## Rattus norvegicus Beta-2-syntrophin (Sntb2)

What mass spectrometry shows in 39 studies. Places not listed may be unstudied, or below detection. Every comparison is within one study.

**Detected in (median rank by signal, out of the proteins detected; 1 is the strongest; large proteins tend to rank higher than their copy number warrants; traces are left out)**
lung [#770 of 7600 (2 studies, 600 to 950)]
glomerulus [#810 of 6200 (1 study)]
kidney [#930 of 6200 (4 studies, 760 to 1400)]
spinal cord [#990 of 6700 (2 studies, 190 to 1800)]
bone marrow mesenchymal stromal cells [#1100 of 7300 (1 study)]
kidney tubules [#1100 of 5900 (1 study)]
neurointermediate lobe of pituitary [#1300 of 7400 (2 studies, 1200 to 1400)]
prostate [#990 of 3900 (1 study)]
cardiomyocyte-neuron co-culture [#910 of 2500 (1 study)]
ovary [#950 of 2400 (1 study)]
trigeminal ganglion [#1400 of 4800 (1 study)]
skeletal muscle [#1400 of 3400 (1 study)]
heart left ventricle [#1600 of 3900 (1 study)]
left atrium [#2000 of 5600 (1 study)]
right atrium [#2100 of 5700 (1 study)]
atrial cardiomyocytes [#1800 of 4400 (1 study)]
submandibular gland [#2000 of 4700 (1 study)]
R28 cells [#1900 of 4200 (1 study)]
Sertoli cells [#1900 of 4400 (1 study)]
cardiomyocytes [#2200 of 5500 (1 study)]
heart [#2000 of 4600 (5 studies, 760 to 2400)]
testis [#2300 of 5600 (1 study)]
liver [#2100 of 4600 (3 studies, 90 to 3200)]
cerebellar white matter [#2200 of 4900 (1 study)]
INS-1E cells [#3200 of 10000 (1 study)]
left ventricle [#2400 of 5400 (1 study)]
cerebellum molecular layer [#2400 of 5100 (1 study)]
right ventricle [#2500 of 5300 (1 study)]
hippocampus [#3400 of 8000 (3 studies, 2600 to 4300)]
frontal cortex [#3300 of 5800 (2 studies, 2900 to 3700)]
primitive heart tube [#4900 of 7100 (1 study)]

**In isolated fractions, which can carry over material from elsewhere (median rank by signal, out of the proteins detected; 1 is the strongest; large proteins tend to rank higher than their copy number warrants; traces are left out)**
INS-1E cells, nucleus [#1300 of 9300 (1 study)]
INS-1E cells, membranes [#2400 of 9300 (1 study)]

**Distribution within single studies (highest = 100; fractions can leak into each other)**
lung 100, kidney 72, skeletal muscle 33, testis 18
fractions of INS-1E cells: nucleus 100, membranes 30, whole 22, cytoplasm 6

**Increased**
NHE6 knockout vs wild type [hippocampus of 8.5-month-old male rats]: 1.4× (n=7)
3 days of differentiation vs undifferentiated myoblasts [membrane-enriched fraction of rat L6 myoblast cell line differentiated into myotubes]: 1.4× (n=3)
7-day myotubes vs undifferentiated myoblasts [membrane-enriched fraction of rat L6 myoblast cell line differentiated into myotubes]: 1.9× (n=3)
Tbx18 transduction vs GFP transduction [neonatal rat ventricular myocytes in culture]: 1.3× (n=5)

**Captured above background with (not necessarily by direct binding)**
AKAP2 immunoprecipitation vs control IgG [anti-AKAP2 immunoprecipitations from primary rat cardiac fibroblasts]: quantified only in AKAP2 IP (n=3)

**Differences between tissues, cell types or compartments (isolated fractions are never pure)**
cytoplasm vs total lysate [Rattus norvegicus INS-1E cells]: 5.1× lower (n=3)
nucleus vs total lysate [Rattus norvegicus INS-1E cells]: 4.4× higher (n=3)
kidney vs liver [Rattus norvegicus]: 6.7× higher (n=3)
leg muscle vs kidney [Rattus norvegicus]: 2× lower (n=4)
testis vs kidney [Rattus norvegicus]: 3.8× lower (n=4)